Title: Rattus norvegicus MAGUK p55 subfamily member 3 (Mpp3) [O88954]

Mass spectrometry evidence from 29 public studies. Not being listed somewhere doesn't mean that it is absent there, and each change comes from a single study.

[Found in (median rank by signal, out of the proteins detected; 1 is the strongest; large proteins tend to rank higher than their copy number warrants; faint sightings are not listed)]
cerebellum molecular layer [rank 460 of 5100 (1 study)]
lateral septum [rank 860 of 3800 (1 study)]
medial prefrontal cortex [rank 960 of 4500 (1 study)]
visual cortex [rank 670 of 1900 (1 study)]
cerebellar white matter [rank 1200 of 4900 (1 study)]
spinal cord [rank 1400 of 6200 (3 studies, 1100 to 2200)]
nucleus accumbens [rank 1500 of 5900 (2 studies, 1100 to 2000)]
frontal cortex [rank 1600 of 5800 (2 studies, 1500 to 1800)]
hippocampus [rank 1500 of 4600 (8 studies, middle half 1300 to 1700)]
brain [rank 1400 of 3400 (6 studies, 770 to 2100)]
neocortex [rank 1500 of 3300 (1 study)]
medial amygdala [rank 2300 of 4500 (1 study)]
kidney [rank 1900 of 2700 (1 study)]
neurointermediate lobe of pituitary [rank 3100 of 7400 (2 studies, 2600 to 3700)]
INS-1E cells [rank 6200 of 10000 (1 study)]

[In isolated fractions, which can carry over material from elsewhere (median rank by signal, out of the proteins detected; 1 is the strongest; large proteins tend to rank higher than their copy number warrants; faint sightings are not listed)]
frontal cortex, synaptosomes [rank 1400 of 6700 (1 study)]
hippocampus, synaptoneurosomes [rank 1100 of 3800 (1 study)]

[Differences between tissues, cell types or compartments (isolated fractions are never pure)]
Rattus norvegicus brain | synaptic vesicle fraction vs synaptosome fraction | 5.7x lower (n=3)